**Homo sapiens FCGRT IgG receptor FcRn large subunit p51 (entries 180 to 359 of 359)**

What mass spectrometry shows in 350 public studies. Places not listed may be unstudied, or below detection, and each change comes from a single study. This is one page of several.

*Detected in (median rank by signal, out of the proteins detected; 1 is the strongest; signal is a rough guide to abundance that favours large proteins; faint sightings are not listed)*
* Flp-In T-REx 293 cells; rank 4700 of 8300 (1 study)
* Huh7 cells; rank 4700 of 8200 (5 studies, 4200 to 5400)
* retinal pigment epithelium; rank 4400 of 7100 (1 study)
* MM6 cells; rank 4000 of 5900 (1 study)
* Huh7 cells (Homo sapiens with SARS coronavirus); rank 4300 of 6500 (1 study)
* SW1463 cells; rank 5000 of 8600 (1 study)
* Huh7 cells (Homo sapiens with Severe acute respiratory syndrome coronavirus 2); rank 4800 of 7600 (1 study)
* U1 cells (Homo sapiens with Human immunodeficiency virus 1); rank 4400 of 6400 (1 study)
* Calu-3 cells; rank 4800 of 7400 (2 studies, 4300 to 5200)
* HEK293T cells; rank 5500 of 9800 (2 studies, 4800 to 6200)
* MIA PaCa-2 cells; rank 4700 of 7000 (1 study)
* AsPC-1 cells; rank 4600 of 6700 (1 study)
* Calu-3 cells (Homo sapiens with Severe acute respiratory syndrome coronavirus 2); rank 4900 of 7500 (2 studies, 4800 to 5000)
* gastric cancer cell lines; rank 4900 of 7500 (1 study)
* D283 Med cells; rank 5600 of 9600 (1 study)
* HFFF-TERT fibroblasts (Homo sapiens with human cytomegalovirus); rank 5000 of 7300 (1 study)
* LS1034 cells; rank 5200 of 7900 (1 study)
* iPSC-derived retinal pigment epithelium; rank 5100 of 7600 (1 study)
* mobilized peripheral blood CD34+ cells; rank 5500 of 8300 (1 study)
* iPSC-derived cardiomyocytes; rank 5700 of 8800 (2 studies, 4500 to 6900)
* HMy2.C1R cells; rank 5400 of 7700 (1 study)
* Jurkat cells; rank 5800 of 8400 (3 studies, 5200 to 6300)
* LS180 cells; rank 6700 of 11000 (1 study)

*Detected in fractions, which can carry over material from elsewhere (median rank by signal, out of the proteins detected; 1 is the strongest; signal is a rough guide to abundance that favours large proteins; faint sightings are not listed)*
* blood plasma, depleted of abundant proteins; rank 280 of 2200 (3 studies, 280 to 740)
* ascites, extracellular vesicles; rank 370 of 2900 (1 study)
* Ewing sarcoma xenograft tumors, plasma membrane (Homo sapiens with Mus musculus); rank 460 of 1800 (1 study)
* Caco-2 cells, membranes; rank 650 of 2600 (1 study)
* myoblasts, membranes; rank 700 of 3000 (1 study)
* metastatic melanoma tissue, extracellular vesicles; rank 1100 of 6000 (1 study)
* MRC-5 cells, membranes; rank 770 of 2800 (1 study)
* SK-N-AS cells, plasma membrane; rank 1100 of 4400 (1 study)
* liver, microsomes; rank 1100 of 3800 (1 study)
* cerebral cortex, microvessels; rank 1500 of 6100 (1 study)
* engineered vascular tissue, soluble extract; rank 2000 of 8100 (1 study)

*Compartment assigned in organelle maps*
* Golgi apparatus, including endosome and lysosome; HCC827 cells, U251 cells

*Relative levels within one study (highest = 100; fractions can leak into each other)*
* bone cancer cell lines 100, thyroid cancer cells 46, liver cancer cell lines 22, autonomic ganglia cancer cell lines 21, down to urinary tract cancer cells 7
* HBMEC/ciB cells plasma membrane 100, HBMEC/ciB cells crude membranes 77, hCMEC/D3 cells plasma membrane 29, hCMEC/D3 cells crude membranes 25
* HCC1419 cells 100, HCC1143 cells 31, T47D cells 28, CAL-51 cells 24, down to MCF7 cells 10
* MDA-MB-231 cells 100, HCC1937 cells 31, HCC2157 cells 21, MDA-MB-453 cells 21, down to MDA-MB-468 cells 13
* Kupffer cells 100, hepatocytes 19, hepatic stellate cells 10, liver sinusoidal endothelial cells 7
* Kasumi-1 cells 100, MM1 cells 82, ML-2 cells 77, OCI-AML3 cells 71, down to PL-21 cells 7
* COG-LL-355h cells 100, KARPAS-45 cells 33, TMD5 cells 29, KOPN-8 cells 21, down to RPMI-8402 cells 3
* Caco-2 cells membranes 100, PNT2 cells membranes 5
* HUVEC 100, iPSC-derived endothelial cells 87, induced pluripotent stem cells 2
* stromal vascular fraction 100, white adipose tissue 29
* HepG2 cells 100, PLC/PRF/5 cells 82, Huh7 cells 52, HuH-1 cells 51, down to HLF cells 6
* NOMO-1 cells 100, MOLM-16 cells 32
* fractions of MDA-MB-231 cells: blebbisomes 100, motile vesicles 96, large extracellular vesicles 57, small extracellular vesicles 33

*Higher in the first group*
* 22Rv1 prostate cancer cells vs benign RWPE-1 cells, both in MEM — human 22Rv1 prostate cancer cells vs human RWPE-1 benign prostate epithelial cells — quantified only in 22Rv1 (n=3)
* 100 µM paraquat (24 h) vs untreated — primary human brain microvascular endothelial cells expanded in culture — 1.8× (n=3)
* hESC-macrophage engraftment vs no macrophages, day 3 — engineered cardiac microtissues from human embryonic stem cell-derived cardiomyocytes and fibroblasts — 2.8× (n=7)
* 1% O2 vs 20% O2 for 7 days — primary human coronary artery endothelial cells cultured for 7 days — 2.6× (n=5)
* STM METTL3 inhibitor vs DMSO — cultured human cells — 1.3× (n=4)
* conversion into adipocyte-like cells vs non-converted fibroblasts — normal human dermal fibroblasts cultured in vitro — 3.5× (n=6)
* rosiglitazone vs solvent control — adipocytes differentiated in culture from stromal vascular fraction cells of human subcutaneous adipose tissue — 1.9× (n=7)
* gefitinib-resistant HCC827/GR vs parental HCC827 — human HCC827 lung adenocarcinoma cells — 1.6× (n=3)
* AOX expression in COX6B1 knockout vs COX6B1 knockout — human HEK293 cells — 1.6× (n=3)
* SDHA knockout vs control — human HEK293 cells — 1.7× (n=3)
* chronic heat stress 39 °C for 4 days vs 37 °C, Hsp90α knockout — human HEK293T cells — 1.9× (n=3)
* chronic heat stress 39 °C for 4 days vs 37 °C, Hsp90β knockout — human HEK293T cells — 1.9× (n=3)
* miR-34a vs negative control siRNA — human HEK293T cells — 1.5× (n=5)
* abasic-modified miR-34a vs negative control siRNA — human HEK293T cells — 1.5× (n=5)
* MG132 (from 2 h after infection) vs no MG132, in vaccinia virus infection at 12 h — human HFFF-TERT fibroblasts — 1.3× (n=3)
* CD44 siRNA knockdown vs control — human Hs578T breast cancer cells — 1.5× (n=3)
* 10 mM FAC vs untreated — human Huh7 hepatoma cells — 1.8× (n=4)
* 10 mM FAC with copper vs untreated — human Huh7 hepatoma cells — 1.7× (n=4)
* serum starvation (0.01% FBS, 1 day) vs complete medium — proliferative early-passage human IMR90 lung fibroblasts — 1.7× (n=3)
* aneurysm tissue without thrombus vs control aorta — infrarenal abdominal aorta tissue from human adults — 1.5× (n=5)
* day 60 vs day 5 of maturation, cTnC D65A mutant — human iPSC-derived cardiomyocytes — quantified only in D65A day 60 flat (n=3)
* iPSC-derived endothelial cells (day 21) vs undifferentiated iPSCs — human iPSC-derived endothelial cells vs human induced pluripotent stem cells — 36× (n=3)
* day 17 of differentiation vs day 0 — human induced pluripotent stem cells differentiated into keratinocytes in culture — quantified only in Day 17 (n=5)
* 1000 nM PTN vs untreated — human iPSC-derived microglia-like cells — 1.6× (n=4)
* day 7 of differentiation vs day 0 iPSCs — human Ff-I01 iPSCs differentiated into hepatocyte-like cells in 2D culture — 2.8× (n=3)
* day 9 of differentiation vs day 0 iPSCs — human Ff-I01 iPSCs differentiated into hepatocyte-like cells in 2D culture — 2.7× (n=3)
* day 11 of differentiation vs day 0 iPSCs — human Ff-I01 iPSCs differentiated into hepatocyte-like cells in 2D culture — 3.9× (n=3)
* day 13 of differentiation vs day 0 iPSCs — human Ff-I01 iPSCs differentiated into hepatocyte-like cells in 2D culture — 4.7× (n=3); this study has 2 more such comparisons
* basal-out suspension culture vs Matrigel culture, both in differentiation medium for 6 days — human jejunal enteroids derived from adult stem cells — 2.2× (n=4)
* M2a vs M1 polarization, both in 2D culture — human macrophages cultured on type I collagen — 3.4× (n=2)
* palbociclib (7 days) vs DMSO, in serum-containing medium — human MDA-MB-231 breast cancer cells — 1.8× (n=2)
* 100 nM crenolanib vs DMSO control — extracellular vesicles secreted by human MOLM-14 acute myeloid leukemia cells — 1.5× (n=3)
* 10 nM crenolanib plus 50 nM HPI-1 vs DMSO control — extracellular vesicles secreted by human MOLM-14 acute myeloid leukemia cells — 1.3× (n=3)
* M2a (M-CSF, then IL-4 and IL-13) vs M1 (GM-CSF, then LPS and IFN-γ) — primary human monocyte-derived macrophages differentiated in vitro from blood CD14+ monocytes — 13× (n=4)
* M2c (M-CSF, then IL-10) vs M1 (GM-CSF, then LPS and IFN-γ) — primary human monocyte-derived macrophages differentiated in vitro from blood CD14+ monocytes — 12× (n=4)
* EZH2 inhibitor vs DMSO — human OCI-Ly18 diffuse large B cell lymphoma cells — 2.5× (n=4)
* RMC-7977 (168 h) vs DMSO — human PANC-1 pancreatic cancer cells — 1.8× (n=3)
* day 59 duct-like organoids vs day 13 pancreatic progenitors — pancreatic cells differentiated in vitro from human embryonic stem cell line HUES8 — 2.5× (n=3)
* PC3 prostate cancer cells vs benign RWPE-1 cells, both in MEM — human PC3 prostate cancer cells vs human RWPE-1 benign prostate epithelial cells — quantified only in PC3 (n=3)
* compound T (48 h) vs DMSO — human PC3 cells — 1.8× (n=3)
* day 18 vs day 0 of neuronal induction, 2D culture — human ReNcell neural stem cells differentiated into neurons — 1.5× (n=2)
* 10 µM TBBPA vs DMSO (8 days) — in vitro differentiated human SGBS adipocytes — 1.5× (n=4)
* 10 µM TCBPA vs DMSO (8 days) — in vitro differentiated human SGBS adipocytes — 1.7× (n=4)
* retinoic acid in 10% FBS for 6 days vs undifferentiated — human SH-SY5Y neuroblastoma cells — 3.1× (n=3)
* retinoic acid then retinoic acid plus TPA in 10% FBS for 6 days vs undifferentiated — human SH-SY5Y neuroblastoma cells — 3.4× (n=3)
* EZH2 inhibitor vs DMSO — human SU-DHL-6 diffuse large B cell lymphoma cells — 1.7× (n=4)
* hypoxia vs normoxia, both at pH 7.4 — human SW1222 colorectal cancer cells — 1.9× (n=3)
* GPX1 shRNA knockdown vs non-targeting control shRNA — human T-5H-FC#1 myxoid liposarcoma model cells transduced with lentiviral shRNA, grown as adherent monolayer cultures — 2.8× (n=3)
* PMA-differentiated M0 macrophages vs undifferentiated THP-1 monocytes — PMA-differentiated human THP-1 macrophages vs human THP-1 cells — 1.8× (n=3)
* temozolomide for 3 days vs untreated — human U251 glioblastoma cells under continuous temozolomide treatment — 2× (n=5)
* temozolomide for 13 days vs untreated — human U251 glioblastoma cells under continuous temozolomide treatment — 1.7× (n=5)
* prostratin vs untreated — human U937 promonocytic cells — 1.3× (n=3)
* aging vs control — human WI-38 fibroblast cells — 1.8×

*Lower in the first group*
* doxycycline-induced EWSR1-FLI1 knockdown vs untreated — human A673 Ewing sarcoma cells with doxycycline-inducible EWSR1-FLI1 shRNA — 3× (n=3)
* adrenocortical tumour vs normal adrenal tissue — adrenal gland tissue from children — 3.2× (n=32)
* nsp15 H235A EndoU mutant vs wild-type SARS-CoV-2 (72 h) — human stem cell-derived lung alveolar type II epithelial cells — 1.5× (n=3)
* term vs second trimester gestation — extracellular vesicles isolated from human amniotic fluid — 1.9× (n=6)
* chronic granulomatous disease vs healthy — purified blood neutrophil granulocytes from humans — 1.8× (n=5)
* 50 µM morphine (24 h) vs untreated — primary human brain microvascular endothelial cells grown in culture — 1.5× (n=3)
* triple-negative breast tumor vs matched adjacent non-tumor tissue — surgically resected breast tissue from patients with triple-negative breast cancer — 2.7× (n=9)
* 3D culture vs 2D culture — human C3A hepatocellular carcinoma cells — 1.7× (n=3)
* SARS-CoV-2 infection (24 h) vs mock — human Calu-3 cells — 1.5× (n=3)
* alpha variant SARS-CoV-2 (3 days) vs not infected — human Calu-3 lung adenocarcinoma cells — 1.4× (n=3)
* doxycycline-induced EWSR1-FLI1 knockdown vs untreated — human CHLA-10 Ewing sarcoma cells with doxycycline-inducible EWSR1-FLI1 shRNA — 2.5× (n=3)
* primary colorectal carcinoma vs normal adjacent mucosa — colon tissue of patients with metastatic colorectal cancer — 3.3× (n=4)
* colorectal cancer tumor vs adjacent normal tissue — colon tissue from colorectal cancer patients — 1.8× (n=45)
* interferon gamma (600 ng/ml, 48 h) vs DMSO vehicle control — colorectal cancer patient-derived organoid cells expanded in culture — 2.5× (n=3)
* doxycycline-induced EWSR1-FLI1 knockdown vs untreated — human EW-1 Ewing sarcoma cells with doxycycline-inducible EWSR1-FLI1 shRNA — 1.7× (n=3)
* doxycycline-induced EWSR1-FLI1 knockdown vs untreated — human EW-22 Ewing sarcoma cells with doxycycline-inducible EWSR1-FLI1 shRNA — 2× (n=3)
* doxycycline-induced EWSR1-ERG knockdown vs untreated — human EW-3 Ewing sarcoma cells with doxycycline-inducible EWSR1-ERG shRNA — 2.1× (n=3)
* doxycycline-induced EWSR1-FLI1 knockdown vs untreated — human EW-7 Ewing sarcoma cells with doxycycline-inducible EWSR1-FLI1 shRNA — 3× (n=3)
* TGFB1 (10 ng/mL, 48 h) vs untreated — human HCCLM3 hepatocellular carcinoma cells — 1.6× (n=3)
* hypoxia (1% O2, 1 week) vs normoxia (21% O2) — human HEK293 wild-type cells — 3× (n=3)
* ATPAF1, ATPAF2 and FMC1 triple knockout vs wild type — mitoplasts from human HEK293 cells — 1.8× (n=2)
* chronic heat stress 39 °C for 1 day vs 37 °C, wild type — human HEK293T cells — 2.3× (n=3)
* MVA infection (12 h) vs mock-infected — human HFFF-TERT telomerase-immortalised foreskin fibroblasts — 1.6× (n=2)
* MERS-CoV infection (24 h) vs mock — human Huh7 hepatoma cells — 1.4× (n=3)
* day 4 vs day 0 of neuronal differentiation — H9 human embryonic stem cells differentiating into induced neurons by NGN2 induction — 1.5× (n=2)
* day 6 vs day 0 of neuronal differentiation — H9 human embryonic stem cells differentiating into induced neurons by NGN2 induction — 1.8× (n=2)
* day 8 vs day 0 of neuronal differentiation — H9 human embryonic stem cells differentiating into induced neurons by NGN2 induction — 1.8× (n=2)
* day 10 vs day 0 of neuronal differentiation — H9 human embryonic stem cells differentiating into induced neurons by NGN2 induction — 2.3× (n=2)
* day 12 vs day 0 of neuronal differentiation — H9 human embryonic stem cells differentiating into induced neurons by NGN2 induction — 2.5× (n=2)
* iPSC 201B7 vs parental dermal fibroblasts — human induced pluripotent stem cells 201B7 vs human dermal fibroblasts HDF1388 in culture — 33× (n=3)
* passage 0 vs day 17 of differentiation — human induced pluripotent stem cells differentiated into keratinocytes in culture — 1.6× (n=5)
* LPS (100 ng/ml, 24 h) vs untreated — human iPSC-derived microglia from healthy control lines — 3.1× (n=2, technical repeats)
* differentiation day 4 (96 h) vs proliferating myoblasts (day -1) — immortalized human KM155C25 skeletal muscle satellite cells — 1.6× (n=3)
* hepatocellular carcinoma tumor vs adjacent non-tumor tissue — liver tissue from patients with hepatocellular carcinoma — 1.9× (n=124)
* liver metastasis vs normal adjacent colon mucosa — liver tissue of patients with metastatic colorectal cancer vs colon tissue of patients with metastatic colorectal cancer — 2.7× (n=4)
* lung tumor vs normal tumor-adjacent tissue — lung tissue of non-small cell lung cancer patients — 1.7× (n=25)
* squamous cell carcinoma vs adenocarcinoma — early-stage non-small cell lung cancer tumours — 1.3× (n=32)
* large cell neuroendocrine carcinoma vs adenocarcinoma — early-stage non-small cell lung cancer tumours — 1.4× (n=10)
* A-83-01 vs no inhibitor, both with TGFb — human LX2 hepatic stellate cells — 2.3× (n=3)
* TGF-β1 vs untreated — human LX-2 hepatic stellate cell line lysates — quantified only in Control (n=6)
* doxycycline-induced expanded PABPN1 (Ala16) vs vehicle — cytosolic fraction of human MB135 myoblasts with inducible PABPN1 Ala16 — 1.8× (n=3)
* doxycycline-induced EWSR1-FLI1 knockdown vs untreated — human MHH-ES-1 Ewing sarcoma cells with doxycycline-inducible EWSR1-FLI1 shRNA — 5.5× (n=3)
* M1 polarization (LPS + IFN-gamma) vs M2 polarization (IL-4 + IL-13) — in vitro polarized macrophages derived from blood monocytes of healthy donors — 3.3× (n=3)
* IGF1 supplementation vs none, day 3 of differentiation — primary human myotubes differentiated in culture from skeletal muscle myoblasts in serum-free medium — 1.7× (n=4)
* IGF1 supplementation vs none, day 5 of differentiation — primary human myotubes differentiated in culture from skeletal muscle myoblasts in serum-free medium — 1.8× (n=4)
* IGF1 supplementation vs none, day 8 of differentiation — primary human myotubes differentiated in culture from skeletal muscle myoblasts in serum-free medium — 1.8× (n=4)
* IGF1 supplementation vs none, day 10 of differentiation — primary human myotubes differentiated in culture from skeletal muscle myoblasts in serum-free medium — 1.8× (n=4); this study has 2 more such comparisons
* long-term zinc treatment vs untreated — human PC-3 prostate cancer cells — 4.5× (n=3)
* doxycycline-induced EWSR1-FLI1 knockdown vs untreated — human POE Ewing sarcoma cells with doxycycline-inducible EWSR1-FLI1 shRNA — 2.2× (n=3)
* STAU1 knockdown vs control — human RD embryonal rhabdomyosarcoma cells — 2× (n=3)
* doxycycline-induced EWSR1-FLI1 knockdown vs untreated — human RD-ES Ewing sarcoma cells with doxycycline-inducible EWSR1-FLI1 shRNA — 2.2× (n=3)
* doxycycline-induced EWSR1-FLI1 knockdown vs untreated — human RH-1 Ewing sarcoma cells with doxycycline-inducible EWSR1-FLI1 shRNA — 1.7× (n=3)
* differentiated vs undifferentiated, wild type — human SH-SY5Y neuroblastoma cells — quantified only in Undiff WT (n=3)
* doxycycline-induced EWSR1-FLI1 knockdown vs untreated — human SK-ES-1 Ewing sarcoma cells with doxycycline-inducible EWSR1-FLI1 shRNA — 3.5× (n=3)
* periprosthetic joint infection vs non-infectious arthroplasty failure — sonicate fluid from arthroplasty components removed at revision surgery from people — 3.9× (n=24)
* doxycycline-induced EWSR1-FLI1 knockdown vs untreated — human TC-32 Ewing sarcoma cells with doxycycline-inducible EWSR1-FLI1 shRNA — 2.2× (n=3)
* MVA infection (12 h) vs mock-infected (12 h) — PMA-differentiated human THP-1 macrophages — 1.4× (n=2)
* MVA infection with cytosine arabinoside (12 h) vs mock-infected (12 h) — PMA-differentiated human THP-1 macrophages — 1.6× (n=2)
* LPS + IFNγ (48 h) vs PBS control — PMA-differentiated human THP-1 macrophages — 3.9× (n=4)
* temozolomide for 21 days vs untreated — human U251 glioblastoma cells under continuous temozolomide treatment — 2.1× (n=5)
* DON vs untreated — human U937 promonocytic cells — 1.6× (n=3)
* DON plus prostratin vs untreated — human U937 promonocytic cells — 1.6× (n=3)
* laminar shear stress vs static — human umbilical vein endothelial cells (HUVEC) cultured under flow or static conditions — 1.6× (n=4)

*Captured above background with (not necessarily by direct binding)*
* PRICKLE3 miniTurboID vs miniTurboID alone — streptavidin pull-downs of biotinylated proteins from human HEK293 T-REx cells expressing miniTurboID-V5 — 4.5× (n=5)

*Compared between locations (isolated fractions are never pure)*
* adipocyte-fraction EVs vs stromal vascular fraction EVs — Homo sapiens extracellular vesicles — 1.9× lower (n=11)
* primary adipocytes vs stromal vascular fraction — Homo sapiens — 11× lower (n=7)
* density fraction 4 (endo-lysosomal-enriched EVs) vs fraction 1 (plasma membrane-enriched EVs) — extracellular vesicles isolated by density gradient from postmortem brain tissue of individuals with Alzheimer's disease — 1.8× higher (n=8)
* density fraction 7 (mitochondria-enriched EVs) vs fraction 4 (endo-lysosomal-enriched EVs) — extracellular vesicles isolated by density gradient from postmortem brain tissue of individuals with Alzheimer's disease — 3.3× lower (n=8)
* immune-enriched vs tumor-enriched cellular neighborhood — archival FFPE triple-negative breast cancer tissue, laser-microdissected cellular neighborhoods — 7.2× higher (n=4)
* isolated cerebral vessels vs bulk cortical tissue — cortical brain tissue of healthy adult humans — 24× higher (n=4)
* HBMEC/ciB vs hCMEC/D3 plasma membrane — Homo sapiens plasma membrane — 3.5× higher (n=3)
* immortalized HCMEC/D3 cells vs primary HBMVEC — Homo sapiens — 2.8× lower (n=3)
* HepG2 cells vs PH5CH hepatocytes — Homo sapiens — 5.5× higher (n=3)
* HUVECs vs iPSCs — Homo sapiens — 40× higher (n=3)
* MoVes vs small EVs — extracellular vesicles from human MDA-MB-231 breast cancer cells — 2.6× higher (n=3)
* monocytes vs CD8+ T cells — Homo sapiens — quantified only in Monocytes (n=4)
* fibroblast-like synoviocytes vs mesenchymal stromal cells — Homo sapiens — 2.8× higher (n=5)
* whole adipose tissue vs stromal vascular fraction — Homo sapiens — 3.4× lower (n=7)